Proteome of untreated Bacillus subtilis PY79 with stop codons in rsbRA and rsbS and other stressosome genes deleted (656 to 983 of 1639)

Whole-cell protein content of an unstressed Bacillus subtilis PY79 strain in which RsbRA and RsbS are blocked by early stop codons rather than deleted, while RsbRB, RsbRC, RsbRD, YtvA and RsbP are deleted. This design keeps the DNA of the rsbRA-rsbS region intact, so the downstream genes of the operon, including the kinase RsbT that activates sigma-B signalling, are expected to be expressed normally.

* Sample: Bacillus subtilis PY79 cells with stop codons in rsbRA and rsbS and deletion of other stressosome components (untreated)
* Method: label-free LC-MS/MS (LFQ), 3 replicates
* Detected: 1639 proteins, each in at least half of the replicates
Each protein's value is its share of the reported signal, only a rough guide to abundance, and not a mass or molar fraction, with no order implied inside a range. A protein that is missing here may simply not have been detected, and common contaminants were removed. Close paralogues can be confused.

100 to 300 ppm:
* azoR2 (FMN-dependent NADH:quinone oxidoreductase 2) [O32224]
* bshB2 (Probable N-acetyl-alpha-D-glucosaminyl L-malate deacetylase 2) [O31857]
* bshC (Putative cysteine ligase BshC) [P55342]
* cdd (Cytidine deaminase) [P19079]
* ctpA (Carboxy-terminal processing protease CtpA) [O34666]
* cutJ (Copper transport protein CutJ) [C0SP95]
* dagK (Diacylglycerol kinase) [O31502]
* dbpA (ATP-dependent RNA helicase DbpA) [P42305]
* dck (Deoxyadenosine/deoxycytidine kinase) [P37529]
* degV (Protein DegV) [P32436]
* dhbF (Dimodular nonribosomal peptide synthase) [P45745]
* dnaA (Chromosomal replication initiator protein DnaA) [P05648]
* dus1 (Probable tRNA-dihydrouridine synthase 1) [P37567]
* dus2 (Probable tRNA-dihydrouridine synthase 2) [O31546]
* dxs (1-deoxy-D-xylulose-5-phosphate synthase) [P54523]
* ezrA (Septation ring formation regulator EzrA) [O34894]
* gamA (Glucosamine-6-phosphate deaminase 2) [O31458]
* gapB (Glyceraldehyde-3-phosphate dehydrogenase 2) [O34425]
* gcvT (Aminomethyltransferase) [P54378]
* glcR (HTH-type transcriptional repressor GlcR) [P94591]
* hemE (Uroporphyrinogen decarboxylase) [P32395]
* hfq (RNA-binding protein Hfq) [O31796]
* iscS1 (Putative cysteine desulfurase IscS 1) [O34599]
* ispH (4-hydroxy-3-methylbut-2-enyl diphosphate reductase) [P54473]
* ktrC (Ktr system potassium uptake protein C) [P39760]
* lipM (Octanoyltransferase LipM) [P54511]
* menD (2-succinyl-5-enolpyruvyl-6-hydroxy-3-cyclohexene-1-carboxylate synthase) [P23970]
* mfd (Transcription-repair-coupling factor) [P37474]
* mhqR (HTH-type transcriptional regulator MhqR) [O31672]
* mnaA (UDP-N-acetylglucosamine 2-epimerase) [P39131]
* moaC (Cyclic pyranopterin monophosphate synthase) [O05520]
* mreBH (Cell shape-determining protein MreBH) [P39763]
* mrgA (Metalloregulation DNA-binding stress protein) [P37960]
* murAB (UDP-N-acetylglucosamine 1-carboxyvinyltransferase 2) [P19670]
* mutM (Formamidopyrimidine-DNA glycosylase) [O34403]
* namA (NADPH dehydrogenase) [P54550]
* noc (Nucleoid occlusion protein) [P37524]
* nudF (ADP-ribose pyrophosphatase) [P54570]
* oppA (Oligopeptide-binding protein OppA) [P24141]
* opuAC (Glycine betaine-binding protein OpuAC) [P46922]
* pabB (Aminodeoxychorismate synthase component 1) [P28820]
* patB (Cystathionine beta-lyase PatB) [Q08432]
* pbpA (Penicillin-binding protein 2A) [P54488]
* pbpF (Penicillin-binding protein 1F) [P38050]
* pepA (Probable cytosol aminopeptidase) [O32106]
* phoH (PhoH-like protein) [P46343]
* pit (Probable low-affinity inorganic phosphate transporter) [O34436]
* pksJ (Polyketide synthase PksJ) [P40806]
* polA (DNA polymerase I) [O34996]
* polC (DNA polymerase III PolC-type) [P13267]
* prmA (Ribosomal protein L11 methyltransferase) [P54460]
* rasP (Regulator of sigma-W protease RasP) [O31754]
* rbgA (Ribosome biogenesis GTPase A) [O31743]
* remA (Extracellular matrix regulatory protein A) [Q7WY72]
* resA (Thiol-disulfide oxidoreductase ResA) [P35160]
* rlmP (23S rRNA (guanosine(2553)-2'-O)-methyltransferase RlmP) [P94538]
* rnmV (Ribonuclease M5) [P37547]
* rnr (Ribonuclease R) [O32231]
* rsmA (Ribosomal RNA small subunit methyltransferase A) [P37468]
* sdaAB (Probable L-serine dehydratase, beta chain) [O34635]
* serC (Phosphoserine aminotransferase) [P80862]
* sinR (HTH-type transcriptional regulator SinR) [P06533]
* speH (S-adenosylmethionine decarboxylase proenzyme) [O34426]
* spo0J (Stage 0 sporulation protein J) [P26497]
* spoVS (Stage V sporulation protein S) [P45693]
* sppA (Putative signal peptide peptidase SppA) [O34525]
* tagG (Teichoic acid translocation permease protein TagG) [P42953]
* tasA (Major biofilm matrix component) [P54507]
* thiI (Probable tRNA sulfurtransferase) [O34595]
* trmK (tRNA (adenine(22)-N(1))-methyltransferase) [P54471]
* trmR (tRNA 5-hydroxyuridine methyltransferase) [O32036]
* tsaD (tRNA N6-adenosine threonylcarbamoyltransferase) [O05518]
* tsaE (tRNA threonylcarbamoyladenosine biosynthesis protein TsaE) [O05515]
* ugtP (Processive diacylglycerol beta-glucosyltransferase) [P54166]
* uppS (Isoprenyl transferase) [O31751]
* xseB (Exodeoxyribonuclease 7 small subunit) [P54522]
* yabN (Uncharacterized protein YabN) [P37556]
* ybfN (Uncharacterized protein YbfN) [O31454]
* ydbJ (Uncharacterized ABC transporter ATP-binding protein YdbJ) [P96605]
* ydjI (Uncharacterized protein YdjI) [O34789]
* yezG (Immunity protein YezG) [C0H3X4]
* yfhH (Uncharacterized protein YfhH) [O31576]
* yfkK (UPF0435 protein YfkK) [O35019]
* yfmF (Fe(3+)-citrate import ATP-binding protein YfmF) [O34510]
* yfmR (Uncharacterized ABC transporter ATP-binding protein YfmR) [O06476]
* yjhA (Uncharacterized lipoprotein YjhA) [O34725]
* yjjA (Uncharacterized protein YjjA) [O34394]
* ykuM (Uncharacterized HTH-type transcriptional regulator YkuM) [O34827]
* ylaN (UPF0358 protein YlaN) [O07638]
* ylbH (Putative rRNA methyltransferase YlbH) [O34331]
* ylbN (Uncharacterized protein YlbN) [O34445]
* ylmE (Pyridoxal phosphate homeostasis protein) [O31727]
* ymaB (Protein YmaB) [P50619]
* ymaD (Uncharacterized protein YmaD) [O31790]
* ymfH (Uncharacterized zinc protease YmfH) [O31766]
* ymfM (Uncharacterized membrane protein YmfM) [O31771]
* ynbB (Uncharacterized protein YnbB) [P94479]
* yneT (Uncharacterized protein YneT) [Q45065]
* yocH (Cell wall-binding protein YocH) [O34669]
* yojO (Uncharacterized protein YojO) [O31849]
* yozO (Uncharacterized protein YozO) [O31847]
* ypiA (TPR repeat-containing protein YpiA) [P54389]
* yprA (Uncharacterized ATP-dependent helicase YprA) [P50830]
* yqfL (Putative pyruvate, phosphate dikinase regulatory protein) [P54470]
* yqfO (GTP cyclohydrolase 1 type 2 homolog) [P54472]
* yqgV (UPF0045 protein YqgV) [P54499]
* yqhT (Uncharacterized peptidase YqhT) [P54518]
* yqkB (Uncharacterized protein YqkB) [P54565]
* yqxC (Putative rRNA methyltransferase YqxC) [P19672]
* yrrS (Uncharacterized membrane protein YrrS) [O32031]
* ytiB (Putative carbonic anhydrase YtiB) [O34872]
* ytjP (Putative dipeptidase YtjP) [O34944]
* ytoP (Putative aminopeptidase YtoP) [O34924]
* ytxK (Uncharacterized protein YtxK) [P37876]
* yugH (Putative aminotransferase YugH) [Q795M6]
* yukB (ESX secretion system protein YukB) [C0SPA7]
* yutK (Uncharacterized transporter YutK) [O32115]
* yvbJ (Uncharacterized membrane protein YvbJ) [O32247]
* yvrH (Transcriptional regulatory protein YvrH) [P94504]
* yvyD (Ribosome hibernation promotion factor) [P28368]
* yvzF (Uncharacterized protein YvzF) [C0H3R3]
* ywbC (Uncharacterized protein YwbC) [P39586]
* ywdI (Uncharacterized protein YwdI) [P39617]
* ywlE (Protein-arginine-phosphatase) [P39155]
* ywqF (UDP-glucose 6-dehydrogenase YwqF) [P96718]
* ywtE (5-amino-6-(5-phospho-D-ribitylamino)uracil phosphatase YwtE) [P96741]
* zur (Zinc-specific metallo-regulatory protein) [P54479]

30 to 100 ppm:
* adeC (Adenine deaminase) [P39761]
* alr1 (Alanine racemase 1) [P10725]
* argR (Arginine repressor) [P17893]
* aroE (Shikimate dehydrogenase (NADP(+))) [P54374]
* bglH (Aryl-phospho-beta-D-glucosidase BglH) [P40740]
* bmr3 (Multidrug resistance protein 3) [P96712]
* brxC (Monothiol bacilliredoxin BrxC) [P39914]
* citZ (Citrate synthase 2) [P39120]
* clpQ (ATP-dependent protease subunit ClpQ) [P39070]
* coaBC (Coenzyme A biosynthesis bifunctional protein CoaBC) [O35033]
* coaD (Phosphopantetheine adenylyltransferase) [O34797]
* coaX (Type III pantothenate kinase) [P37564]
* comEB (ComE operon protein 2) [P32393]
* dgk (Deoxyguanosine kinase) [P37530]
* dhbA (2,3-dihydro-2,3-dihydroxybenzoate dehydrogenase) [P39071]
* dhbB (Isochorismatase) [P45743]
* dinG (3'-5' exonuclease DinG) [P54394]
* disA (DNA integrity scanning protein DisA) [P37573]
* dnaD (Replicative helicase loading/DNA remodeling protein DnaD) [P39787]
* dynA (Dynamin-like protein A) [P54159]
* efeB (Deferrochelatase) [P39597]
* etfB (Electron transfer flavoprotein subunit beta) [P94550]
* feuA (Iron-uptake system-binding protein) [P40409]
* fliG (Flagellar motor switch protein FliG) [P23448]
* fliW (Flagellar assembly factor FliW) [P96503]
* fliY (Flagellar motor switch phosphatase FliY) [P24073]
* folK (2-amino-4-hydroxy-6-hydroxymethyldihydropteridine pyrophosphokinase) [P29252]
* fruK (1-phosphofructokinase) [O31714]
* gabD (Succinate-semialdehyde dehydrogenase [NADP(+)]) [P94428]
* ggaB (Minor teichoic acid biosynthesis protein GgaB) [P46918]
* glnR (HTH-type transcriptional regulator GlnR) [P37582]
* glpP (Glycerol uptake operon antiterminator regulatory protein) [P30300]
* glpX (Fructose-1,6-bisphosphatase class 2) [Q03224]
* gntK (Gluconokinase) [P12011]
* guaC (GMP reductase) [O05269]
* hemZ (Oxygen-independent coproporphyrinogen-III oxidase-like protein HemZ) [Q796V8]
* hepS (Heptaprenyl diphosphate synthase component 1) [P31112]
* hepT (Heptaprenyl diphosphate synthase component 2) [P31114]
* hflX (GTPase HflX) [P94478]
* hisC (Histidinol-phosphate aminotransferase) [P17731]
* hmoB (Heme-degrading monooxygenase HmoB) [P38049]
* htrB (Serine protease Do-like HtrB) [Q9R9I1]
* iolA (Malonate-semialdehyde dehydrogenase) [P42412]
* iolW (scyllo-inositol 2-dehydrogenase (NADP(+)) IolW) [O32223]
* ispA (Farnesyl diphosphate synthase) [P54383]
* kapB (Kinase-associated lipoprotein B) [Q08429]
* lgt (Phosphatidylglycerol--prolipoprotein diacylglyceryl transferase) [O34752]
* liaH (Protein LiaH) [O32201]
* licB (Lichenan-specific phosphotransferase enzyme IIB component) [P46318]
* licH (Probable 6-phospho-beta-glucosidase) [P46320]
* ltaS1 (Lipoteichoic acid synthase 1) [Q797B3]
* ltaS2 (Lipoteichoic acid synthase 2) [O34952]
* lytC (N-acetylmuramoyl-L-alanine amidase LytC) [Q02114]
* manR (Transcriptional regulator ManR) [O31644]
* mcpA (Methyl-accepting chemotaxis protein McpA) [P39214]
* mcsB (Protein-arginine kinase) [P37570]
* mecA (Adapter protein MecA 1) [P37958]
* menG (Demethylmenaquinone methyltransferase) [P31113]
* mgsA (Methylglyoxal synthase) [P42980]
* mltG (Endolytic murein transglycosylase) [O34758]
* mneP (Manganese efflux system protein MneP) [C0SP78]
* mntC (Manganese transport system membrane protein MntC) [O35024]
* moaE (Molybdopterin synthase catalytic subunit) [O31705]
* moeA (Molybdopterin molybdenumtransferase) [O31703]
* mscL (Large-conductance mechanosensitive channel) [P94585]
* msrA (Peptide methionine sulfoxide reductase MsrA) [P54154]
* mutSB (Putative endonuclease MutS2) [P94545]
* nadD (Nicotinate-nucleotide adenylyltransferase) [P54455]
* nagA (N-acetylglucosamine-6-phosphate deacetylase) [O34450]
* nap (Uncharacterized carboxylesterase nap) [P96688]
* ndoA (Endoribonuclease EndoA) [P96622]
* ndoAI (Antitoxin EndoAI) [P96621]
* nupC (Nucleoside permease NupC) [P39141]
* nupG (Purine nucleoside transport protein NupG) [P42312]
* ohrA (Organic hydroperoxide resistance protein OhrA) [O34762]
* opuAB (Glycine betaine transport system permease protein OpuAB) [P46921]
* padR (Negative transcriptional regulator PadR) [P94443]
* pbpD (Penicillin-binding protein 4) [P40750]
* pbpX (Putative penicillin-binding protein PbpX) [O31773]
* pbuG (Guanine/hypoxanthine permease PbuG) [O34987]
* pckA (Phosphoenolpyruvate carboxykinase (ATP)) [P54418]
* pgsA (CDP-diacylglycerol--glycerol-3-phosphate 3-phosphatidyltransferase) [P46322]
* plsY (Glycerol-3-phosphate acyltransferase) [Q45064]
* polX (DNA polymerase/3'-5' exonuclease PolX) [P94544]
* ppaX (Pyrophosphatase PpaX) [Q9JMQ2]
* ppnKA (NAD kinase 1) [O31612]
* proB (Glutamate 5-kinase 1) [P39820]
* prpC (Protein phosphatase PrpC) [O34779]
* purR (Purine biosynthesis transcriptional repressor PurR) [P37551]
* putC (1-pyrroline-5-carboxylate dehydrogenase 2) [P94391]
* rbsR (Ribose operon repressor) [P36944]
* recN (DNA repair protein RecN) [P17894]
* remB (Extracellular matrix regulatory protein B) [P37525]
* ribBA (Riboflavin biosynthesis protein RibBA) [P17620]
* rimI (Putative [ribosomal protein bS18]-alanine N-acetyltransferase) [O05517]
* rlmCD (23S rRNA (uracil-C(5))-methyltransferase RlmCD) [O31503]
* rqcH (Rqc2 homolog RqcH) [O34693]
* rsgA (Small ribosomal subunit biogenesis GTPase RsgA) [O34530]
* rsmE (Ribosomal RNA small subunit methyltransferase E) [P54461]
* rulQ (RNA-binding protein YlxQ) [P32729]
* scpB (Segregation and condensation protein B) [P35155]
* serB (Phosphoserine phosphatase) [P94512]
* sipS (Signal peptidase I S) [P28628]
* smc (Chromosome partition protein Smc) [P51834]
* smpB (SsrA-binding protein) [O32230]
* soj (Sporulation initiation inhibitor protein Soj) [P37522]
* spo0A (Stage 0 sporulation protein A) [P06534]
* spo0F (Sporulation initiation phosphotransferase F) [P06628]
* suhB (Inositol-1-monophosphatase) [Q45499]
* tagH (Teichoic acids export ATP-binding protein TagH) [P42954]
* tagU (Polyisoprenyl-teichoic acid--peptidoglycan teichoic acid transferase TagU) [Q02115]
* tcyC (L-cystine import ATP-binding protein TcyC) [P39456]
* thiE (Thiamine-phosphate synthase) [P39594]
* thrC (Threonine synthase) [P04990]
* tmcAL (tRNA(Met) cytidine acetate ligase) [O34513]
* tmk (Thymidylate kinase) [P37537]
* trmD (tRNA (guanine-N(1)-)-methyltransferase) [O31741]
* truB (tRNA pseudouridine synthase B) [P32732]
* tsaB (tRNA threonylcarbamoyladenosine biosynthesis protein TsaB) [O05516]
* tseB (Probable cell wall elongation regulator TseB) [P54396]
* uxaC (Uronate isomerase) [O34808]
* walK (Sensor histidine kinase WalK) [Q45614]
* xpt (Xanthine phosphoribosyltransferase) [P42085]
* yaaL (Uncharacterized protein YaaL) [P37533]
* yaaT (Stage 0 sporulation protein YaaT) [P37541]
* yabA (Replication initiation control protein YabA) [P37542]
* yabB (Probable RNA methyltransferase YabB) [P37543]
* yabD (Uncharacterized metal-dependent hydrolase YabD) [P37545]
* ybaJ (Uncharacterized methyltransferase YbaJ) [P70976]
* ycdA (Uncharacterized lipoprotein YcdA) [O34538]
* yclF (Uncharacterized transporter YclF) [P94408]
* yclJ (Uncharacterized transcriptional regulatory protein YclJ) [P94413]
* ycsA (Probable tartrate dehydrogenase/decarboxylase) [P42958]
* ydcI (Uncharacterized protein YdcI) [O31489]
* ydeS (Uncharacterized HTH-type transcriptional regulator YdeS) [P96676]
* ydgH (Putative membrane protein YdgH) [P96706]
* ydhC (Uncharacterized HTH-type transcriptional regulator YdhC) [O05494]
* ydiF (Putative ATP-binding protein YdiF) [O05519]
* ydjO (Uncharacterized protein YdjO) [O34759]
* yeaC (Uncharacterized protein YeaC) [P94474]
* yeeB (Putative ATP-dependent helicase YeeB) [O34469]
* yeeF (Toxin YeeF) [O31506]
* yerA (Putative adenine deaminase YerA) [O34909]
* yfjT (Uncharacterized protein YfjT) [O35041]
* yfkA (Putative protein YfkA) [O34400]
* yfmT (Benzaldehyde dehydrogenase YfmT) [O06478]
* yhaH (Uncharacterized membrane protein YhaH) [O07516]
* yhbJ (Putative efflux system component YhbJ) [O31593]
* yhcB (Uncharacterized protein YhcB) [P54586]
* yhcH (Uncharacterized ABC transporter ATP-binding protein YhcH) [P54592]
* yhcI (Uncharacterized protein YhcI) [P54593]
* yhcW (Putative phosphatase YhcW) [P54607]
* yhfE (Putative aminopeptidase YhfE) [O07603]
* yhfI (Probable metallo-hydrolase YhfI) [O07607]
* yhgE (Uncharacterized protein YhgE) [P32399]
* yitW (Fe-S protein maturation auxiliary factor YitW) [P70949]
* yjbM (GTP pyrophosphokinase YjbM) [O31611]
* yjoB (Uncharacterized ATPase YjoB) [O34703]
* yknX (Putative efflux system component YknX) [O31710]
* ylbG (UPF0298 protein YlbG) [O34658]
* ylbL (Uncharacterized protein YlbL) [O34470]
* yloC (Endoribonuclease YloC) [O34441]
* yneP (Putative acyl-CoA thioesterase YneP) [Q45061]
* ypbS (Uncharacterized protein YpbS) [P54160]
* ypjD (Uncharacterized protein YpjD) [P42979]
* ypjQ (Uncharacterized protein YpjQ) [P54173]
* ypoP (Uncharacterized HTH-type transcriptional regulator YpoP) [P54182]
* ypuI (Uncharacterized protein YpuI) [P35156]
* ypvA (Probable ATP-dependent helicase YpvA) [P50831]
* ypwA (Carboxypeptidase 1) [P50848]
* yqcF (Immunity protein YqcF) [P45941]
* yqeK (Bis(5'-nucleosyl)-tetraphosphatase, symmetrical) [P54456]
* yqkF (Uncharacterized oxidoreductase YqkF) [P54569]
* yrdC (Uncharacterized isochorismatase family protein YrdC) [O07081]
* yrrB (TPR repeat-containing protein YrrB) [O34452]
* ysnB (Probable metallophosphoesterase YsnB) [P94559]
* ytfP (Uncharacterized protein YtfP) [Q795R8]
* ytmB (Uncharacterized protein YtmB) [O34365]
* ytoQ (Uncharacterized protein YtoQ) [O34305]
* ytpQ (UPF0354 protein YtpQ) [O34496]
* ytzG (Uncharacterized RNA pseudouridine synthase YtzG) [O32068]
* yueD (Benzil reductase ((S)-benzoin forming)) [O32099]
* yutJ (NADH dehydrogenase-like protein YutJ) [O32117]
* yvaV (Putative HTH-type transcriptional regulator YvaV) [C0SPB8]
* yvbH (Uncharacterized protein YvbH) [O32245]
* yvcD (TPR repeat-containing protein YvcD) [O06968]
* yvcI (Uncharacterized Nudix hydrolase YvcI) [O06972]
* yvcJ (Nucleotide-binding protein YvcJ) [O06973]
* yvyE (IMPACT family member YvyE) [P32437]
* ywdF (Uncharacterized glycosyltransferase YwdF) [P39614]
* ywhB (2-hydroxymuconate tautomerase) [P70994]
* ywiB (Uncharacterized beta-barrel protein YwiB) [O07624]
* ywlC (Threonylcarbamoyl-AMP synthase) [P39153]
* ywnB (Uncharacterized protein YwnB) [P71037]
* ywpF (Uncharacterized protein YwpF) [P94588]
* ywqJ (Toxin YwqJ) [P96722]
* ywqK (Immunity protein YwqK) [P96723]
* yxiF (Uncharacterized protein YxiF) [P42298]
* yxxD (Immunity protein YxxD) [P40737]
* yyzM (Uncharacterized protein YyzM) [C0H3V8]
* znuA (High-affinity zinc uptake system protein ZnuA) [O34966]